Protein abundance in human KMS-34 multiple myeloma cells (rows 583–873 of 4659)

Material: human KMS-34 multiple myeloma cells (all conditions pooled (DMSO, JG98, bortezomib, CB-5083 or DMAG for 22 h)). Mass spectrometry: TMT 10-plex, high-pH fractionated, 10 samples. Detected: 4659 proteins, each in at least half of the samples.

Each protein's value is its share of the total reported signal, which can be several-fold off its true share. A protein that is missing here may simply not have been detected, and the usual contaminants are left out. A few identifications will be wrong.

rank	symbol	protein	amount (%)
583	RPL12	Large ribosomal subunit protein uL11	0.044
584	RAE1	mRNA export factor RAE1	0.044
585	TOP2B	DNA topoisomerase 2-beta	0.044
586	SBDS	Ribosome maturation protein SBDS	0.044
587	TCOF1	Treacle protein	0.044
588	NOP2	28S rRNA (cytosine(4447)-C(5))-methyltransferase	0.044
589	RCC1	Regulator of chromosome condensation	0.044
590	DPYSL2	Dihydropyrimidinase-related protein 2	0.043
591	PSMC1	26S proteasome regulatory subunit 4	0.043
592	TBCB	Tubulin-folding cofactor B	0.043
593	RPL26L1	Ribosomal protein uL24-like	0.043
594	MAGED2	Melanoma-associated antigen D2	0.043
595	CLPP	ATP-dependent Clp protease proteolytic subunit, mitochondrial	0.043
596	CAPRIN1	Caprin-1	0.043
597	TAF15	TATA-binding protein-associated factor 2N	0.043
598	FUS	RNA-binding protein FUS	0.043
599	DDX23	Probable ATP-dependent RNA helicase DDX23	0.043
600	RPL23A	Large ribosomal subunit protein uL23	0.042
601	DDB1	DNA damage-binding protein 1	0.042
602	ATP6V1B2	V-type proton ATPase subunit B, brain isoform	0.042
603	CLIC4	Chloride intracellular channel protein 4	0.042
604	MYBBP1A	Myb-binding protein 1A	0.042
605	PAK2	Serine/threonine-protein kinase PAK 2	0.042
606	ATP5PB	ATP synthase peripheral stalk subunit b, mitochondrial	0.042
607	SEL1L	Protein sel-1 homolog 1	0.042
608	PBRM1	Protein polybromo-1	0.042
609	PHF6	PHD finger protein 6	0.042
610	SRSF3	Serine/arginine-rich splicing factor 3	0.042
611	DDX18	ATP-dependent RNA helicase DDX18	0.042
612	G3BP1	Ras GTPase-activating protein-binding protein 1	0.042
613	VBP1	Prefoldin subunit 3	0.042
614	SRPRB	Signal recognition particle receptor subunit beta	0.042
615	PRKAR1A	cAMP-dependent protein kinase type I-alpha regulatory subunit	0.041
616	WARS1	Tryptophan--tRNA ligase, cytoplasmic	0.041
617	USP7	Ubiquitin carboxyl-terminal hydrolase 7	0.041
618	LRRC59	Leucine-rich repeat-containing protein 59	0.041
619	YWHAQ	14-3-3 protein theta	0.041
620	EIF3E	Eukaryotic translation initiation factor 3 subunit E	0.041
621	EIF3H	Eukaryotic translation initiation factor 3 subunit H	0.041
622	CTSD	Cathepsin D	0.041
623	PITRM1	Presequence protease, mitochondrial	0.041
624	RAB7A	Ras-related protein Rab-7a	0.041
625	AFG3L2	Mitochondrial inner membrane m-AAA protease component AFG3L2	0.041
626	RPL11	Large ribosomal subunit protein uL5	0.041
627	RPL31	Large ribosomal subunit protein eL31	0.041
628	RPL32	Large ribosomal subunit protein eL32	0.04
629	TPD52L2	Tumor protein D54	0.04
630	SMARCA4	SWI/SNF-related matrix-associated actin-dependent regulator of chromatin subfamily A member 4	0.04
631	ACTR2	Actin-related protein 2	0.04
632	ACADM	Medium-chain specific acyl-CoA dehydrogenase, mitochondrial	0.04
633	DHX15	ATP-dependent RNA helicase DHX15	0.04
634	SUPT6H	Transcription elongation factor SPT6	0.04
635	GGCT	Gamma-glutamylcyclotransferase	0.04
636	ARPC1B	Actin-related protein 2/3 complex subunit 1B	0.04
637	LIG3	DNA ligase 3	0.04
638	UBR5	E3 ubiquitin-protein ligase UBR5	0.04
639	HDLBP	Vigilin	0.04
640	ANXA11	Annexin A11	0.04
641	AIMP1	Aminoacyl tRNA synthase complex-interacting multifunctional protein 1	0.039
642	RBBP7	Histone-binding protein RBBP7	0.039
643	UBE2N/UBE2NL	Ubiquitin-conjugating enzyme E2 N	0.039
644	PCNP	PEST proteolytic signal-containing nuclear protein	0.039
645	SAMHD1	Deoxynucleoside triphosphate triphosphohydrolase SAMHD1	0.039
646	HMGN2	Non-histone chromosomal protein HMG-17	0.039
647	MARS1	Methionine--tRNA ligase, cytoplasmic	0.039
648	DNAJC2	DnaJ homolog subfamily C member 2	0.039
649	SRP54	Signal recognition particle subunit SRP54	0.039
650	ACTL6A	Actin-like protein 6A	0.039
651	YWHAB	14-3-3 protein beta/alpha	0.039
652	TXNRD1	Thioredoxin reductase 1, cytoplasmic	0.039
653	RHOA	Transforming protein RhoA	0.039
654	CBS	Cystathionine beta-synthase	0.039
655	SLC25A24	Mitochondrial adenyl nucleotide antiporter SLC25A24	0.039
656	PFKP	ATP-dependent 6-phosphofructokinase, platelet type	0.039
657	TJP1	Tight junction protein 1	0.039
658	BANF1	Barrier-to-autointegration factor	0.039
659	DST	Dystonin	0.039
660	APEX1	DNA repair nuclease/redox regulator APEX1	0.039
661	MTHFD2	Bifunctional methylenetetrahydrofolate dehydrogenase/cyclohydrolase, mitochondrial	0.038
662	NIT2	Omega-amidase NIT2	0.038
663	AIP	AH receptor-interacting protein	0.038
664	ATXN2L	Ataxin-2-like protein	0.038
665	PTPN11	Tyrosine-protein phosphatase non-receptor type 11	0.038
666	RPS15	Small ribosomal subunit protein uS19	0.038
667	DNM2	Dynamin-2	0.038
668	TARDBP	TAR DNA-binding protein 43	0.038
669	PRRC2C	Protein PRRC2C	0.038
670	ZC3H15	Zinc finger CCCH domain-containing protein 15	0.038
671	RBM28	RNA-binding protein 28	0.038
672	DCTN1	Dynactin subunit 1	0.038
673	SEPTIN7	Septin-7	0.038
674	ABCE1	ATP-binding cassette sub-family E member 1	0.038
675	DNAJC3	DnaJ homolog subfamily C member 3	0.038
676	RAC2	Ras-related C3 botulinum toxin substrate 2	0.038
677	EIF4H	Eukaryotic translation initiation factor 4H	0.037
678	EIF3B	Eukaryotic translation initiation factor 3 subunit B	0.037
679	CAPN1	Calpain-1 catalytic subunit	0.037
680	NDUFS8	NADH dehydrogenase [ubiquinone] iron-sulfur protein 8, mitochondrial	0.037
681	RPL18	Large ribosomal subunit protein eL18	0.037
682	EIF4A3	Eukaryotic initiation factor 4A-III	0.037
683	CCDC124	Coiled-coil domain-containing protein 124	0.037
684	ARHGAP4	Rho GTPase-activating protein 4	0.037
685	ECH1	Delta(3,5)-Delta(2,4)-dienoyl-CoA isomerase, mitochondrial	0.037
686	SRP72	Signal recognition particle subunit SRP72	0.037
687	HSD17B4	Peroxisomal multifunctional enzyme type 2	0.037
688	FARSA	Phenylalanine--tRNA ligase alpha subunit	0.037
689	DNAJC9	DnaJ homolog subfamily C member 9	0.037
690	ATP6V1C1	V-type proton ATPase subunit C 1	0.037
691	DLST	Dihydrolipoyllysine-residue succinyltransferase component of 2-oxoglutarate dehydrogenase complex, mitochondrial	0.036
692	MCCC2	Methylcrotonoyl-CoA carboxylase beta chain, mitochondrial	0.036
693	CDC42	Cell division control protein 42 homolog	0.036
694	PSMB7	Proteasome subunit beta type-7	0.036
695	WDR1	WD repeat-containing protein 1	0.036
696	LTA4H	Leukotriene A-4 hydrolase	0.036
697	NOMO2	BOS complex subunit NOMO2	0.036
698	GRB2	Growth factor receptor-bound protein 2	0.036
699	SRSF9	Serine/arginine-rich splicing factor 9	0.036
700	RPL35A	Large ribosomal subunit protein eL33	0.036
701	SKP1	S-phase kinase-associated protein 1	0.036
702	HMGA1	High mobility group protein HMG-I/HMG-Y	0.036
703	ACAA2	3-ketoacyl-CoA thiolase, mitochondrial	0.036
704	ECPAS	Proteasome adapter and scaffold protein ECM29	0.036
705	LACTB2	Endoribonuclease LACTB2	0.036
706	BUB3	Mitotic checkpoint protein BUB3	0.036
707	NDUFAF2	NADH dehydrogenase [ubiquinone] 1 alpha subcomplex assembly factor 2	0.035
708	PRPF19	Pre-mRNA-processing factor 19	0.035
709	PDIA5	Protein disulfide-isomerase A5	0.035
710	DBNL	Drebrin-like protein	0.035
711	PAPSS1	Bifunctional 3'-phosphoadenosine 5'-phosphosulfate synthase 1	0.035
712	SAE1	SUMO-activating enzyme subunit 1	0.035
713	RPS14	Small ribosomal subunit protein uS11	0.035
714	GNB1	Guanine nucleotide-binding protein G(I)/G(S)/G(T) subunit beta-1	0.035
715	PSAT1	Phosphoserine aminotransferase	0.035
716	MMUT	Methylmalonyl-CoA mutase, mitochondrial	0.035
717	SUPT5H	Transcription elongation factor SPT5	0.035
718	ARHGEF2	Rho guanine nucleotide exchange factor 2	0.035
719	LRRFIP1	Leucine-rich repeat flightless-interacting protein 1	0.035
720	UBE2V2	Ubiquitin-conjugating enzyme E2 variant 2	0.035
721	UGGT1	UDP-glucose:glycoprotein glucosyltransferase 1	0.035
722	RANGAP1	Ran GTPase-activating protein 1	0.035
723	MRPL12	Large ribosomal subunit protein bL12m	0.035
724	RRP12	RRP12-like protein	0.035
725	EIF2A	Eukaryotic translation initiation factor 2A	0.035
726	H1-4	Histone H1.4	0.035
727	POLR2B	DNA-directed RNA polymerase II subunit RPB2	0.035
728	DDX24	ATP-dependent RNA helicase DDX24	0.035
729	SF3A3	Splicing factor 3A subunit 3	0.035
730	RAB14	Ras-related protein Rab-14	0.035
731	VCL	Vinculin	0.035
732	TRA2B	Transformer-2 protein homolog beta	0.035
733	NDUFA5	NADH dehydrogenase [ubiquinone] 1 alpha subcomplex subunit 5	0.034
734	ZC3HAV1	Zinc finger CCCH-type antiviral protein 1	0.034
735	SCAMP3	Secretory carrier-associated membrane protein 3	0.034
736	RO60	RNA-binding protein RO60	0.034
737	FTSJ3	pre-rRNA 2'-O-ribose RNA methyltransferase FTSJ3	0.034
738	GNL3	Guanine nucleotide-binding protein-like 3	0.034
739	CCDC86	Coiled-coil domain-containing protein 86	0.034
740	ACSL1	Long-chain-fatty-acid--CoA ligase 1	0.034
741	UQCRC2	Cytochrome b-c1 complex subunit 2, mitochondrial	0.034
742	HLA-B	HLA class I histocompatibility antigen, B alpha chain	0.034
743	ADRM1	Proteasomal ubiquitin receptor ADRM1	0.034
744	GSTO1	Glutathione S-transferase omega-1	0.034
745	NDUFS1	NADH-ubiquinone oxidoreductase 75 kDa subunit, mitochondrial	0.034
746	NUP153	Nuclear pore complex protein Nup153	0.034
747	KIF21A	Kinesin-like protein KIF21A	0.034
748	SEC31A	Protein transport protein Sec31A	0.034
749	HMGN3	High mobility group nucleosome-binding domain-containing protein 3	0.034
750	HNRNPH3	Heterogeneous nuclear ribonucleoprotein H3	0.034
751	ERP44	Endoplasmic reticulum resident protein 44	0.034
752	ASAH1	Acid ceramidase	0.034
753	SNU13	NHP2-like protein 1	0.034
754	ELAVL1	ELAV-like protein 1	0.034
755	CYCS	Cytochrome c	0.034
756	DNAJA3	DnaJ homolog subfamily A member 3, mitochondrial	0.034
757	CAT	Catalase	0.034
758	TRIM25	E3 ubiquitin/ISG15 ligase TRIM25	0.034
759	PEPD	Xaa-Pro dipeptidase	0.034
760	MDC1	Mediator of DNA damage checkpoint protein 1	0.034
761	EWSR1	RNA-binding protein EWS	0.034
762	MLEC	Malectin	0.034
763	IDH3A	Isocitrate dehydrogenase [NAD] subunit alpha, mitochondrial	0.034
764	PRPF4	U4/U6 small nuclear ribonucleoprotein Prp4	0.034
765	AHSA1	Activator of 90 kDa heat shock protein ATPase homolog 1	0.034
766	SART1	U4/U6.U5 tri-snRNP-associated protein 1	0.033
767	APRT	Adenine phosphoribosyltransferase	0.033
768	NUP93	Nuclear pore complex protein Nup93	0.033
769	OGA	Protein O-GlcNAcase	0.033
770	RPL19	Large ribosomal subunit protein eL19	0.033
771	EIF4G2	Eukaryotic translation initiation factor 4 gamma 2	0.033
772	TXLNA	Alpha-taxilin	0.033
773	ANP32B	Acidic leucine-rich nuclear phosphoprotein 32 family member B	0.033
774	TMA7	Translation machinery-associated protein 7	0.033
775	VDAC3	Non-selective voltage-gated ion channel VDAC3	0.033
776	DHX30	ATP-dependent RNA helicase DHX30	0.033
777	IMPDH1	Inosine-5'-monophosphate dehydrogenase 1	0.033
778	LYN	Tyrosine-protein kinase Lyn	0.033
779	ALDH1B1	Aldehyde dehydrogenase X, mitochondrial	0.033
780	SRI	Sorcin	0.033
781	GLRX3	Glutaredoxin-3	0.033
782	RPS23	Small ribosomal subunit protein uS12	0.033
783	IPO5	Importin-5	0.033
784	DNAJA1	DnaJ homolog subfamily A member 1	0.033
785	CSE1L	Exportin-2	0.033
786	SRSF6	Serine/arginine-rich splicing factor 6	0.033
787	PSMD12	26S proteasome non-ATPase regulatory subunit 12	0.033
788	RPL23	Large ribosomal subunit protein uL14	0.033
789	ACTA1/ACTC1/ACTG2/…	Actin, alpha skeletal muscle	0.033
790	MCAM	Cell surface glycoprotein MUC18	0.033
791	CPOX	Oxygen-dependent coproporphyrinogen-III oxidase, mitochondrial	0.033
792	EIF3G	Eukaryotic translation initiation factor 3 subunit G	0.033
793	PNN	Pinin	0.033
794	RRS1	Ribosome biogenesis regulatory protein homolog	0.033
795	RBM25	RNA-binding protein 25	0.032
796	NDUFA8	NADH dehydrogenase [ubiquinone] 1 alpha subcomplex subunit 8	0.032
797	RPS21	Small ribosomal subunit protein eS21	0.032
798	NPLOC4	Nuclear protein localization protein 4 homolog	0.032
799	SRPRA	Signal recognition particle receptor subunit alpha	0.032
800	TSR1	Pre-rRNA-processing protein TSR1 homolog	0.032
801	FLII	Protein flightless-1 homolog	0.032
802	ERH	Enhancer of rudimentary homolog	0.032
803	EIF5	Eukaryotic translation initiation factor 5	0.032
804	NUDT21	Cleavage and polyadenylation specificity factor subunit 5	0.032
805	PGM1	Phosphoglucomutase-1	0.032
806	GPT2	Alanine aminotransferase 2	0.032
807	ADI1	Acireductone dioxygenase	0.032
808	NDUFA10	NADH dehydrogenase [ubiquinone] 1 alpha subcomplex subunit 10, mitochondrial	0.032
809	PSMA2	Proteasome subunit alpha type-2	0.032
810	SARNP	SAP domain-containing ribonucleoprotein	0.032
811	CARS1	Cysteine--tRNA ligase, cytoplasmic	0.032
812	ATP13A1	Endoplasmic reticulum transmembrane helix translocase	0.032
813	PDLIM1	PDZ and LIM domain protein 1	0.032
814	PDCD5	Programmed cell death protein 5	0.031
815	RRP1B	Ribosomal RNA processing protein 1 homolog B	0.031
816	NUP214	Nuclear pore complex protein Nup214	0.031
817	CDC5L	Cell division cycle 5-like protein	0.031
818	SCP2	Sterol carrier protein 2	0.031
819	CLINT1	Clathrin interactor 1	0.031
820	NAA10	N-alpha-acetyltransferase 10	0.031
821	ALYREF	THO complex subunit 4	0.031
822	CCAR1	Cell division cycle and apoptosis regulator protein 1	0.031
823	TMED10	Transmembrane emp24 domain-containing protein 10	0.031
824	CPSF6	Cleavage and polyadenylation specificity factor subunit 6	0.031
825	TTC1	Tetratricopeptide repeat protein 1	0.031
826	ATP6V1E1	V-type proton ATPase subunit E 1	0.031
827	ACADVL	Very long-chain specific acyl-CoA dehydrogenase, mitochondrial	0.031
828	RPA1	Replication protein A 70 kDa DNA-binding subunit	0.031
829	ARHGAP45	Rho GTPase-activating protein 45	0.031
830	TPP2	Tripeptidyl-peptidase 2	0.031
831	MSH6	DNA mismatch repair protein Msh6	0.031
832	GTPBP4	GTP-binding protein 4	0.03
833	HMGN5	High mobility group nucleosome-binding domain-containing protein 5	0.03
834	SERPINH1	Serpin H1	0.03
835	RAB2A	Ras-related protein Rab-2A	0.03
836	RCSD1	CapZ-interacting protein	0.03
837	VAPB	Vesicle-associated membrane protein-associated protein B/C	0.03
838	DDX42	ATP-dependent RNA helicase DDX42	0.03
839	PITPNB	Phosphatidylinositol transfer protein beta isoform	0.03
840	GOLGA3	Golgin subfamily A member 3	0.03
841	COX6C	Cytochrome c oxidase subunit 6C	0.03
842	PSME3	Proteasome activator complex subunit 3	0.03
843	ARID1A	AT-rich interactive domain-containing protein 1A	0.03
844	RPL15	Large ribosomal subunit protein eL15	0.03
845	PMM2	Phosphomannomutase 2	0.03
846	CCDC47	PAT complex subunit CCDC47	0.03
847	MARCKS	Myristoylated alanine-rich C-kinase substrate	0.03
848	METAP2	Methionine aminopeptidase 2	0.03
849	EDF1	Endothelial differentiation-related factor 1	0.03
850	PCBP2	Poly(rC)-binding protein 2	0.03
851	PMPCA	Mitochondrial-processing peptidase subunit alpha	0.03
852	SQOR	Sulfide:quinone oxidoreductase, mitochondrial	0.029
853	DDX19A	ATP-dependent RNA helicase DDX19A	0.029
854	SMCHD1	Structural maintenance of chromosomes flexible hinge domain-containing protein 1	0.029
855	PLOD3	Multifunctional procollagen lysine hydroxylase and glycosyltransferase LH3	0.029
856	DEK	Protein DEK	0.029
857	TMED9	Transmembrane emp24 domain-containing protein 9	0.029
858	DCTN2	Dynactin subunit 2	0.029
859	DDX27	Probable ATP-dependent RNA helicase DDX27	0.029
860	PUS1	Pseudouridylate synthase 1 homolog	0.029
861	FAM3C	Protein FAM3C	0.029
862	GLO1	Lactoylglutathione lyase	0.029
863	NAPA	Alpha-soluble NSF attachment protein	0.029
864	G6PD	Glucose-6-phosphate 1-dehydrogenase	0.029
865	NDUFV1	NADH dehydrogenase [ubiquinone] flavoprotein 1, mitochondrial	0.029
866	CUL1	Cullin-1	0.029
867	NOC2L	Nucleolar complex protein 2 homolog	0.029
868	OAT	Ornithine aminotransferase, mitochondrial	0.029
869	RASAL3	RAS protein activator like-3	0.029
870	UCHL5	Ubiquitin carboxyl-terminal hydrolase isozyme L5	0.029
871	HMCES	Abasic site processing protein HMCES	0.029
872	EIF3L	Eukaryotic translation initiation factor 3 subunit L	0.029
873	NACA	Nascent polypeptide-associated complex subunit alpha	0.029